## Chlorocebus sabaeus Rab9 effector protein with kelch motifs (RABEPK) [A0A0D9RME8]

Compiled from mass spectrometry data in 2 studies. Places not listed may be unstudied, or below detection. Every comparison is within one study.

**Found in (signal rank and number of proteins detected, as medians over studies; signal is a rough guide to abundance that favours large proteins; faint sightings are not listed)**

Vero E6 cells; no. 2500 of 6100 (1 study)
Vero E6 cells (Chlorocebus sabaeus with Severe acute respiratory syndrome coronavirus 2); no. 2500 of 6100 (1 study)
COS-7 cells; no. 4300 of 7900 (1 study)